Title: RING finger protein 122 (RNF122), Homo sapiens

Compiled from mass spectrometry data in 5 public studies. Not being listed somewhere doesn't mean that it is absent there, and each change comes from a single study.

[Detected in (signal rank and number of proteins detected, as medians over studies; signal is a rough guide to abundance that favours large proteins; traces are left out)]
• Huh7 cells; #7100 of 11000 (1 study)

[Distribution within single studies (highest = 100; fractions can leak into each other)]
• COG-LL-317 cells 100, COG-LL-402h cells 96, COG-LL-319h cells 75, 697 cells 71, down to TANOUE cells 16

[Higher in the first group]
• day 14 of neuronal differentiation vs undifferentiated iPSCs, in human KOLF2.1J iPSCs differentiated into neurons in culture: 1.6× (n=5)

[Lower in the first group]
• TSPAN2 overexpression vs CD63 overexpression, in extracellular vesicles from human HEK-293T cells: 2.2× (n=3)

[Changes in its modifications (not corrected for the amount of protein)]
• K122 ubiquitylation (GlyGly on lysine) (Q9H9V4): atrial fibrillation vs sinus rhythm, in left atrial appendage tissue of patients undergoing cardiac valve surgery: 1.6× higher (n=3)